SH3BP1, SH3 domain binding protein 1 in Bos taurus [E1BH11]

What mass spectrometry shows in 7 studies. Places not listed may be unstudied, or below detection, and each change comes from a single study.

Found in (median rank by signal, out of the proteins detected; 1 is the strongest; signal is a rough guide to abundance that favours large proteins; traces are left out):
rumen epithelium: rank 600 of 3000 (1 study)
peripheral blood lymphocytes: rank 700 of 1900 (1 study)
8-12 cell embryo: rank 960 of 1600 (1 study)
embryo: rank 1100 of 1700 (1 study)
4-6 cell embryo: rank 1100 of 1600 (1 study)
submandibular gland: rank 1700 of 3100 (1 study)
testis: rank 2000 of 4400 (1 study)
arcuate nucleus: rank 2800 of 4300 (1 study)